**Sus scrofa CTF1 cardiotrophin 1**

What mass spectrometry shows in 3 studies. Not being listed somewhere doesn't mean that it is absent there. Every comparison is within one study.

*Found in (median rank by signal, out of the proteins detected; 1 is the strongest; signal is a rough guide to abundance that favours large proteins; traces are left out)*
- heart left ventricle [rank 2000 of 3500 (1 study)]
- longissimus dorsi muscle [rank 2900 of 5100 (1 study)]
- pancreas [rank 4800 of 6900 (1 study)]

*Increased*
- 6 months vs 0 months old, large-body Lijiang pigs, in longissimus dorsi muscle of large-body Lijiang pigs: 2.6-fold (n=3)
- 6 months vs 0 months old, small-body Lijiang pigs, in longissimus dorsi muscle of small-body Lijiang pigs: 2.7-fold (n=3)